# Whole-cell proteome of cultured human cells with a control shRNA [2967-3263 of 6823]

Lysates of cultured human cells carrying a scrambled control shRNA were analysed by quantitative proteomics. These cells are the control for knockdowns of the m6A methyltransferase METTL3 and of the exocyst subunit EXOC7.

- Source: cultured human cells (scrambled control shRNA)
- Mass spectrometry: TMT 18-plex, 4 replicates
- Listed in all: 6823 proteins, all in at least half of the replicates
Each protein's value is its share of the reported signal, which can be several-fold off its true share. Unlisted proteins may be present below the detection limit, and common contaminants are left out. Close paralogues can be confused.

| Rank | Gene | Protein | Abundance (ppm) |
| --- | --- | --- | --- |
| 2967 | ADAM8 | Disintegrin and metalloproteinase domain-containing protein 8 | 20 |
| 2968 | NECTIN2 | Nectin-2 | 20 |
| 2969 | PPIL3 | Peptidyl-prolyl cis-trans isomerase-like 3 | 20 |
| 2970 | ZZEF1 | Zinc finger ZZ-type and EF-hand domain-containing protein 1 | 20 |
| 2971 | ATF1 | Cyclic AMP-dependent transcription factor ATF-1 | 20 |
| 2972 | PLAUR | Urokinase plasminogen activator surface receptor | 20 |
| 2973 | RBM10 | RNA-binding protein 10 | 20 |
| 2974 | MORC2 | ATPase MORC2 | 20 |
| 2975 | ZNF8 | Zinc finger protein 8 | 20 |
| 2976 | MDP1 | Magnesium-dependent phosphatase 1 | 20 |
| 2977 | MSTO1 | Protein misato homolog 1 | 20 |
| 2978 | TBC1D9B | TBC1 domain family member 9B | 20 |
| 2979 | BPTF | Nucleosome-remodeling factor subunit BPTF | 20 |
| 2980 | CNPY3 | Protein canopy homolog 3 | 20 |
| 2981 | ADAM10 | Disintegrin and metalloproteinase domain-containing protein 10 | 20 |
| 2982 | PATL1 | Protein PAT1 homolog 1 | 20 |
| 2983 | B4GAT1 | Beta-1,4-glucuronyltransferase 1 | 20 |
| 2984 | PUS1 | Pseudouridylate synthase 1 homolog | 20 |
| 2985 | F3 | Tissue factor | 20 |
| 2986 | ZNF638 | Zinc finger protein 638 | 20 |
| 2987 | PUM2 | Pumilio homolog 2 | 20 |
| 2988 | DCTN4 | Dynactin subunit 4 | 20 |
| 2989 | DDX55 | ATP-dependent RNA helicase DDX55 | 20 |
| 2990 | PDP1 | [Pyruvate dehydrogenase [acetyl-transferring]]-phosphatase 1, mitochondrial | 20 |
| 2991 | ARHGAP35 | Rho GTPase-activating protein 35 | 20 |
| 2992 | COPS8 | COP9 signalosome complex subunit 8 | 19 |
| 2993 | U2AF1L4 | Splicing factor U2AF 26 kDa subunit | 19 |
| 2994 | PRORP | Mitochondrial ribonuclease P catalytic subunit | 19 |
| 2995 | GFUS | GDP-L-fucose synthase | 19 |
| 2996 | GNG12 | Guanine nucleotide-binding protein G(I)/G(S)/G(O) subunit gamma-12 | 19 |
| 2997 | CARS2 | Probable cysteine--tRNA ligase, mitochondrial | 19 |
| 2998 | ISOC1 | Isochorismatase domain-containing protein 1 | 19 |
| 2999 | PPP1R8 | Nuclear inhibitor of protein phosphatase 1 | 19 |
| 3000 | TMEM97 | Sigma intracellular receptor 2 | 19 |
| 3001 | SRA1 | Steroid receptor RNA activator 1 | 19 |
| 3002 | BTN2A1 | Butyrophilin subfamily 2 member A1 | 19 |
| 3003 | NKRF | NF-kappa-B-repressing factor | 19 |
| 3004 | IWS1 | Protein IWS1 homolog | 19 |
| 3005 | IL6ST | Interleukin-6 receptor subunit beta | 19 |
| 3006 | DAGLB | Diacylglycerol lipase-beta | 19 |
| 3007 | NSRP1 | Nuclear speckle splicing regulatory protein 1 | 19 |
| 3008 | THG1L | Probable tRNA(His) guanylyltransferase | 19 |
| 3009 | EMG1 | Ribosomal RNA small subunit methyltransferase NEP1 | 19 |
| 3010 | NDUFS8 | NADH dehydrogenase [ubiquinone] iron-sulfur protein 8, mitochondrial | 19 |
| 3011 | CIAO2B | Cytosolic iron-sulfur assembly component 2B | 19 |
| 3012 | DHRS7 | Dehydrogenase/reductase SDR family member 7 | 19 |
| 3013 | BICD2 | Protein bicaudal D homolog 2 | 19 |
| 3014 | AGK | Acylglycerol kinase, mitochondrial | 19 |
| 3015 | RARS2 | Probable arginine--tRNA ligase, mitochondrial | 19 |
| 3016 | PALS1 | Protein PALS1 | 19 |
| 3017 | MAD2L1 | Mitotic spindle assembly checkpoint protein MAD2A | 19 |
| 3018 | CHD8 | Chromodomain-helicase-DNA-binding protein 8 | 19 |
| 3019 | TMED8 | Protein TMED8 | 19 |
| 3020 | COA3 | Cytochrome c oxidase assembly factor 3 homolog, mitochondrial | 19 |
| 3021 | ACTR10 | Actin-related protein 10 | 19 |
| 3022 | CHMP2A | Charged multivesicular body protein 2a | 19 |
| 3023 | SLAIN1 | SLAIN motif-containing protein 1 | 19 |
| 3024 | NCDN | Neurochondrin | 19 |
| 3025 | FRG1 | Protein FRG1 | 19 |
| 3026 | TIMM23 | Mitochondrial import inner membrane translocase subunit Tim23 | 19 |
| 3027 | TM9SF1 | Transmembrane 9 superfamily member 1 | 19 |
| 3028 | CEP250 | Centrosome-associated protein CEP250 | 19 |
| 3029 | PURB | Transcriptional regulator protein Pur-beta | 19 |
| 3030 | FUCA1 | Tissue alpha-L-fucosidase | 19 |
| 3031 | SMARCAD1 | SWI/SNF-related matrix-associated actin-dependent regulator of chromatin subfamily A containing DEAD/H box 1 | 19 |
| 3032 | NECAP2 | Adaptin ear-binding coat-associated protein 2 | 19 |
| 3033 | EMC2 | ER membrane protein complex subunit 2 | 19 |
| 3034 | VPS13C | Intermembrane lipid transfer protein VPS13C | 19 |
| 3035 | DIS3L2 | DIS3-like exonuclease 2 | 19 |
| 3036 | PPP2R2D | Serine/threonine-protein phosphatase 2A 55 kDa regulatory subunit B delta isoform | 19 |
| 3037 | ARL6IP1 | ADP-ribosylation factor-like protein 6-interacting protein 1 | 19 |
| 3038 | SLMAP | Sarcolemmal membrane-associated protein | 18 |
| 3039 | ATP6AP1 | V-type proton ATPase subunit S1 | 18 |
| 3040 | SMARCB1 | SWI/SNF-related matrix-associated actin-dependent regulator of chromatin subfamily B member 1 | 18 |
| 3041 | TIGAR | Fructose-2,6-bisphosphatase TIGAR | 18 |
| 3042 | PMM2 | Phosphomannomutase 2 | 18 |
| 3043 | SMAD4 | Mothers against decapentaplegic homolog 4 | 18 |
| 3044 | SRGAP2 | SLIT-ROBO Rho GTPase-activating protein 2 | 18 |
| 3045 | JMJD6 | Bifunctional arginine demethylase and lysyl-hydroxylase JMJD6 | 18 |
| 3046 | NCAPG2 | Condensin-2 complex subunit G2 | 18 |
| 3047 | TOM1 | Target of Myb1 membrane trafficking protein | 18 |
| 3048 | EDIL3 | EGF-like repeat and discoidin I-like domain-containing protein 3 | 18 |
| 3049 | COX15 | Heme A synthase COX15 | 18 |
| 3050 | RABAC1 | Prenylated Rab acceptor protein 1 | 18 |
| 3051 | XRCC1 | DNA repair protein XRCC1 | 18 |
| 3052 | BYSL | Bystin | 18 |
| 3053 | STX7 | Syntaxin-7 | 18 |
| 3054 | RRAGD | Ras-related GTP-binding protein D | 18 |
| 3055 | MEPCE | 7SK snRNA methylphosphate capping enzyme | 18 |
| 3056 | TRAPPC1 | Trafficking protein particle complex subunit 1 | 18 |
| 3057 | ACOT8 | Acyl-coenzyme A thioesterase 8 | 18 |
| 3058 | RIOX2 | Ribosomal oxygenase 2 | 18 |
| 3059 | HTT | Huntingtin | 18 |
| 3060 | RAP2C | Ras-related protein Rap-2c | 18 |
| 3061 | ANKLE2 | Ankyrin repeat and LEM domain-containing protein 2 | 18 |
| 3062 | ILDR2 | Immunoglobulin-like domain-containing receptor 2 | 18 |
| 3063 | NUP85 | Nuclear pore complex protein Nup85 | 18 |
| 3064 | CST4 | Cystatin-S | 18 |
| 3065 | MAGI1 | Membrane-associated guanylate kinase, WW and PDZ domain-containing protein 1 | 18 |
| 3066 | HTRA2 | Serine protease HTRA2, mitochondrial | 18 |
| 3067 | TMEM214 | Transmembrane protein 214 | 18 |
| 3068 | THOC2 | THO complex subunit 2 | 18 |
| 3069 | MRFAP1 | MORF4 family-associated protein 1 | 18 |
| 3070 | GOSR2 | Golgi SNAP receptor complex member 2 | 18 |
| 3071 | SIN3B | Paired amphipathic helix protein Sin3b | 18 |
| 3072 | STAT5B | Signal transducer and activator of transcription 5B | 18 |
| 3073 | POLR1E | DNA-directed RNA polymerase I subunit RPA49 | 18 |
| 3074 | ZMIZ1 | Zinc finger MIZ domain-containing protein 1 | 18 |
| 3075 | QTRT1 | Queuine tRNA-ribosyltransferase catalytic subunit 1 | 18 |
| 3076 | TMEM263 | Transmembrane protein 263 | 18 |
| 3077 | PBXIP1 | Pre-B-cell leukemia transcription factor-interacting protein 1 | 18 |
| 3078 | CASP6 | Caspase-6 | 18 |
| 3079 | LCLAT1 | Lysocardiolipin acyltransferase 1 | 18 |
| 3080 | CPSF1 | Cleavage and polyadenylation specificity factor subunit 1 | 18 |
| 3081 | UBE2E3 | Ubiquitin-conjugating enzyme E2 E3 | 18 |
| 3082 | CRABP2 | Cellular retinoic acid-binding protein 2 | 18 |
| 3083 | IGBP1 | Immunoglobulin-binding protein 1 | 18 |
| 3084 | TRAPPC8 | Trafficking protein particle complex subunit 8 | 18 |
| 3085 | TBC1D15 | TBC1 domain family member 15 | 18 |
| 3086 | NARS2 | Asparaginyl-tRNA synthetase | 18 |
| 3087 | STX8 | Syntaxin-8 | 18 |
| 3088 | LIN7C | Protein lin-7 homolog C | 18 |
| 3089 | TBC1D2 | TBC1 domain family member 2A | 18 |
| 3090 | PLEK2 | Pleckstrin-2 | 18 |
| 3091 | INPP4B | Inositol polyphosphate 4-phosphatase type II | 18 |
| 3092 | FAM114A1 | Protein NOXP20 | 18 |
| 3093 | DDX50 | ATP-dependent RNA helicase DDX50 | 17 |
| 3094 | ABHD12 | Lysophosphatidylserine lipase ABHD12 | 17 |
| 3095 | PRKCZ | Protein kinase C zeta type | 17 |
| 3096 | ABHD11 | sn-1-specific diacylglycerol lipase ABHD11 | 17 |
| 3097 | HEXIM2 | Protein HEXIM2 | 17 |
| 3098 | BAIAP2 | BAR/IMD domain-containing adapter protein 2 | 17 |
| 3099 | MRPL10 | Large ribosomal subunit protein uL10m | 17 |
| 3100 | RBM3 | RNA-binding protein 3 | 17 |
| 3101 | ICAM2 | Intercellular adhesion molecule 2 | 17 |
| 3102 | ERLEC1 | Endoplasmic reticulum lectin 1 | 17 |
| 3103 | PLBD2 | Putative phospholipase B-like 2 | 17 |
| 3104 | RPS6KB1 | Ribosomal protein S6 kinase beta-1 | 17 |
| 3105 | MBP | Myelin basic protein | 17 |
| 3106 | PPP4R1 | Serine/threonine-protein phosphatase 4 regulatory subunit 1 | 17 |
| 3107 | DPYSL3 | Dihydropyrimidinase-related protein 3 | 17 |
| 3108 | RIDA | 2-iminobutanoate/2-iminopropanoate deaminase | 17 |
| 3109 | RALGAPA1 | Ral GTPase-activating protein subunit alpha-1 | 17 |
| 3110 | CHML | Rab proteins geranylgeranyltransferase component A 2 | 17 |
| 3111 | DPM3 | Dolichol-phosphate mannosyltransferase subunit 3 | 17 |
| 3112 | COX19 | Cytochrome c oxidase assembly protein COX19 | 17 |
| 3113 | NPTN | Neuroplastin | 17 |
| 3114 | ZMIZ2 | Zinc finger MIZ domain-containing protein 2 | 17 |
| 3115 | SNAP23 | Synaptosomal-associated protein 23 | 17 |
| 3116 | MAPKAPK2 | MAP kinase-activated protein kinase 2 | 17 |
| 3117 | UBE4A | Ubiquitin conjugation factor E4 A | 17 |
| 3118 | RBX1 | E3 ubiquitin-protein ligase RBX1 | 17 |
| 3119 | TTC19 | Tetratricopeptide repeat protein 19, mitochondrial | 17 |
| 3120 | FASTKD5 | FAST kinase domain-containing protein 5, mitochondrial | 17 |
| 3121 | NUMB | Protein numb homolog | 17 |
| 3122 | ASDURF | ASNSD1 upstream open reading frame protein | 17 |
| 3123 | ARFGAP3 | ADP-ribosylation factor GTPase-activating protein 3 | 17 |
| 3124 | GYG1 | Glycogenin-1 | 17 |
| 3125 | PPCS | Phosphopantothenate--cysteine ligase | 17 |
| 3126 | PEF1 | Peflin | 17 |
| 3127 | PLRG1 | Pleiotropic regulator 1 | 17 |
| 3128 | KYNU | Kynureninase | 17 |
| 3129 | YAP1 | Transcriptional coactivator YAP1 | 17 |
| 3130 | ATP5MK | ATP synthase F(0) complex subunit k, mitochondrial | 17 |
| 3131 | UBL4A | Ubiquitin-like protein 4A | 17 |
| 3132 | ACSS2 | Acetyl-coenzyme A synthetase, cytoplasmic | 17 |
| 3133 | SCYL2 | SCY1-like protein 2 | 17 |
| 3134 | MYLK | Myosin light chain kinase, smooth muscle | 17 |
| 3135 | PXDN | Peroxidasin homolog | 17 |
| 3136 | NDUFS1 | NADH-ubiquinone oxidoreductase 75 kDa subunit, mitochondrial | 17 |
| 3137 | NUF2 | Kinetochore protein Nuf2 | 17 |
| 3138 | MARS2 | Methionine--tRNA ligase, mitochondrial | 17 |
| 3139 | LRRFIP2 | Leucine-rich repeat flightless-interacting protein 2 | 17 |
| 3140 | MAP7D1 | MAP7 domain-containing protein 1 | 17 |
| 3141 | EIF2B2 | Translation initiation factor eIF2B subunit beta | 17 |
| 3142 | CCDC186 | Coiled-coil domain-containing protein 186 | 16 |
| 3143 | RPRD1A | Regulation of nuclear pre-mRNA domain-containing protein 1A | 16 |
| 3144 | NENF | Neudesin | 16 |
| 3145 | TRAPPC11 | Trafficking protein particle complex subunit 11 | 16 |
| 3146 | ARHGAP12 | Rho GTPase-activating protein 12 | 16 |
| 3147 | BTF3L4 | Transcription factor BTF3 homolog 4 | 16 |
| 3148 | NUFIP2 | FMR1-interacting protein NUFIP2 | 16 |
| 3149 | SLC35E1 | Solute carrier family 35 member E1 | 16 |
| 3150 | USP11 | Ubiquitin carboxyl-terminal hydrolase 11 | 16 |
| 3151 | ZNRD2 | Protein ZNRD2 | 16 |
| 3152 | RNPS1 | RNA-binding protein with serine-rich domain 1 | 16 |
| 3153 | CASP8 | Caspase-8 | 16 |
| 3154 | LGMN | Legumain | 16 |
| 3155 | PFKFB3 | 6-phosphofructo-2-kinase/fructose-2,6-bisphosphatase 3 | 16 |
| 3156 | HIF1AN | Hypoxia-inducible factor 1-alpha inhibitor | 16 |
| 3157 | ENDOD1 | Endonuclease domain-containing 1 protein | 16 |
| 3158 | MTR | Methionine synthase | 16 |
| 3159 | WASHC4 | WASH complex subunit 4 | 16 |
| 3160 | SDE2 | Splicing regulator SDE2 | 16 |
| 3161 | MAP4K4 | Mitogen-activated protein kinase kinase kinase kinase 4 | 16 |
| 3162 | VPS52 | Vacuolar protein sorting-associated protein 52 homolog | 16 |
| 3163 | MECR | Enoyl-[acyl-carrier-protein] reductase, mitochondrial | 16 |
| 3164 | HYPK | Huntingtin-interacting protein K | 16 |
| 3165 | AKT2 | RAC-beta serine/threonine-protein kinase | 16 |
| 3166 | RAP2A | Ras-related protein Rap-2a | 16 |
| 3167 | NQO2 | Ribosyldihydronicotinamide dehydrogenase [quinone] | 16 |
| 3168 | MRPL48 | Large ribosomal subunit protein mL48 | 16 |
| 3169 | INPP5K | Inositol polyphosphate 5-phosphatase K | 16 |
| 3170 | POLD3 | DNA polymerase delta subunit 3 | 16 |
| 3171 | RNASEH2B | Ribonuclease H2 subunit B | 16 |
| 3172 | GOLGA5 | Golgin subfamily A member 5 | 16 |
| 3173 | SMTN | Smoothelin | 16 |
| 3174 | HGH1 | Protein HGH1 homolog | 16 |
| 3175 | ZC2HC1A | Zinc finger C2HC domain-containing protein 1A | 16 |
| 3176 | UBA5 | Ubiquitin-like modifier-activating enzyme 5 | 16 |
| 3177 | ADPGK | ADP-dependent glucokinase | 16 |
| 3178 | FMNL3 | Formin-like protein 3 | 16 |
| 3179 | RNF181 | E3 ubiquitin-protein ligase RNF181 | 16 |
| 3180 | PMVK | Phosphomevalonate kinase | 16 |
| 3181 | CREB1 | Cyclic AMP-responsive element-binding protein 1 | 16 |
| 3182 | ROMO1 | Reactive oxygen species modulator 1 | 16 |
| 3183 | DCAF1 | DDB1- and CUL4-associated factor 1 | 16 |
| 3184 | VPS13A | Intermembrane lipid transfer protein VPS13A | 16 |
| 3185 | WDR48 | WD repeat-containing protein 48 | 16 |
| 3186 | DCTD | Deoxycytidylate deaminase | 16 |
| 3187 | PSME4 | Proteasome activator complex subunit 4 | 16 |
| 3188 | RAPGEF6 | Rap guanine nucleotide exchange factor 6 | 16 |
| 3189 | CDKN2AIP | CDKN2A-interacting protein | 16 |
| 3190 | FN1 | Fibronectin | 16 |
| 3191 | QTRT2 | Queuine tRNA-ribosyltransferase accessory subunit 2 | 16 |
| 3192 | WWC1 | Protein KIBRA | 16 |
| 3193 | CHID1 | Chitinase domain-containing protein 1 | 16 |
| 3194 | PACS1 | Phosphofurin acidic cluster sorting protein 1 | 16 |
| 3195 | ATP11C | Phospholipid-transporting ATPase IG | 16 |
| 3196 | ITPR2 | Inositol 1,4,5-trisphosphate-gated calcium channel ITPR2 | 16 |
| 3197 | FNBP1L | Formin-binding protein 1-like | 16 |
| 3198 | PI4K2A | Phosphatidylinositol 4-kinase type 2-alpha | 16 |
| 3199 | PIP4K2C | Phosphatidylinositol 5-phosphate 4-kinase type-2 gamma | 16 |
| 3200 | ENSA | Alpha-endosulfine | 16 |
| 3201 | SURF2 | Surfeit locus protein 2 | 16 |
| 3202 | UBE4B | Ubiquitin conjugation factor E4 B | 16 |
| 3203 | STK38L | Serine/threonine-protein kinase 38-like | 16 |
| 3204 | TNPO3 | Transportin-3 | 16 |
| 3205 | SLBP | Histone RNA hairpin-binding protein | 16 |
| 3206 | UCK2 | Uridine-cytidine kinase 2 | 16 |
| 3207 | BCR | Breakpoint cluster region protein | 16 |
| 3208 | CFAP20 | Cilia- and flagella-associated protein 20 | 16 |
| 3209 | PTK2B | Protein-tyrosine kinase 2-beta | 15 |
| 3210 | ZPR1 | Zinc finger protein ZPR1 | 15 |
| 3211 | EOGT | EGF domain-specific O-linked N-acetylglucosamine transferase | 15 |
| 3212 | GALNT10 | Polypeptide N-acetylgalactosaminyltransferase 10 | 15 |
| 3213 | CCDC25 | Coiled-coil domain-containing protein 25 | 15 |
| 3214 | TOP2B | DNA topoisomerase 2-beta | 15 |
| 3215 | COMMD2 | COMM domain-containing protein 2 | 15 |
| 3216 | RBIS | Ribosomal biogenesis factor | 15 |
| 3217 | HS2ST1 | Heparan sulfate 2-O-sulfotransferase 1 | 15 |
| 3218 | POLE3 | DNA polymerase epsilon subunit 3 | 15 |
| 3219 | ACYP1 | Acylphosphatase-1 | 15 |
| 3220 | RAB27A | Ras-related protein Rab-27A | 15 |
| 3221 | MGAT2 | Alpha-1,6-mannosyl-glycoprotein 2-beta-N-acetylglucosaminyltransferase | 15 |
| 3222 | PAK4 | Serine/threonine-protein kinase PAK 4 | 15 |
| 3223 | RFC3 | Replication factor C subunit 3 | 15 |
| 3224 | MFN2 | Mitofusin-2 | 15 |
| 3225 | RHOT1 | Mitochondrial Rho GTPase 1 | 15 |
| 3226 | NFS1 | Cysteine desulfurase | 15 |
| 3227 | KIF4A | Chromosome-associated kinesin KIF4A | 15 |
| 3228 | LMCD1 | LIM and cysteine-rich domains protein 1 | 15 |
| 3229 | SNX30 | Sorting nexin-30 | 15 |
| 3230 | POP4 | Ribonuclease P protein subunit p29 | 15 |
| 3231 | ERBIN | Erbin | 15 |
| 3232 | TONSL | Tonsoku-like protein | 15 |
| 3233 | GATAD2A | Transcriptional repressor p66-alpha | 15 |
| 3234 | ORAI1 | Calcium release-activated calcium channel protein 1 | 15 |
| 3235 | RNF214 | RING finger protein 214 | 15 |
| 3236 | IRF3 | Interferon regulatory factor 3 | 15 |
| 3237 | TBK1 | Serine/threonine-protein kinase TBK1 | 15 |
| 3238 | RDH14 | Retinol dehydrogenase 14 | 15 |
| 3239 | SACS | Sacsin | 15 |
| 3240 | UQCC2 | Ubiquinol-cytochrome c reductase complex assembly factor 2 | 15 |
| 3241 | YTHDC1 | YTH domain-containing protein 1 | 15 |
| 3242 | LSS | Lanosterol synthase | 15 |
| 3243 | GALNT5 | Polypeptide N-acetylgalactosaminyltransferase 5 | 15 |
| 3244 | WDR45 | WD repeat domain phosphoinositide-interacting protein 4 | 15 |
| 3245 | PUS7 | Pseudouridylate synthase 7 homolog | 15 |
| 3246 | VAMP3 | Vesicle-associated membrane protein 3 | 15 |
| 3247 | MRM3 | rRNA methyltransferase 3, mitochondrial | 15 |
| 3248 | AGPAT2 | 1-acyl-sn-glycerol-3-phosphate acyltransferase beta | 15 |
| 3249 | SNTB2 | Beta-2-syntrophin | 15 |
| 3250 | ABCC1 | Multidrug resistance-associated protein 1 | 15 |
| 3251 | SPTLC2 | Serine palmitoyltransferase 2 | 15 |
| 3252 | TBC1D2B | TBC1 domain family member 2B | 15 |
| 3253 | RINT1 | RAD50-interacting protein 1 | 15 |
| 3254 | ANK2 | Ankyrin-2 | 15 |
| 3255 | MRPL14 | Large ribosomal subunit protein uL14m | 15 |
| 3256 | WDFY1 | WD repeat and FYVE domain-containing protein 1 | 15 |
| 3257 | MRTO4 | mRNA turnover protein 4 homolog | 15 |
| 3258 | PIK3R4 | Phosphoinositide 3-kinase regulatory subunit 4 | 15 |
| 3259 | HSDL1 | Inactive hydroxysteroid dehydrogenase-like protein 1 | 15 |
| 3260 | CYCS | Cytochrome c | 15 |
| 3261 | GM2A | Ganglioside GM2 activator | 15 |
| 3262 | FAHD2A | Oxaloacetate tautomerase FAHD2A, mitochondrial | 15 |
| 3263 | SPECC1 | Cytospin-B | 15 |